# Bacillus subtilis yrvJ Putative N-acetylmuramoyl-L-alanine amidase YrvJ

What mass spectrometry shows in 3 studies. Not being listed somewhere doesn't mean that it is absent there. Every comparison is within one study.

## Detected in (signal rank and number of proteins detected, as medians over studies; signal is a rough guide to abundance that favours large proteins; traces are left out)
- cultured cells [rank 1400 of 2200 (1 study)]
- pellicle biofilm [rank 1600 of 2500 (1 study)]

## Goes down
- 3% ethanol (60 min) vs untreated, in Bacillus subtilis PY79 wild-type cells: 2.1x (n=3)
- 3% ethanol (60 min) vs untreated, in stressosome deletion strain, in Bacillus subtilis PY79 cells with clean deletion of rsbRA-rsbS and all other stressosome components: 2.7x (n=3)
- 3% ethanol (60 min) vs untreated, in rsbRA/rsbS stop-codon strain, in Bacillus subtilis PY79 cells with stop codons in rsbRA and rsbS and deletion of other stressosome components: 1.6x (n=3)
- 32 h vs 8 h of biofilm growth, in pellicle biofilm of Bacillus subtilis NCIB 3610: 4x (n=3)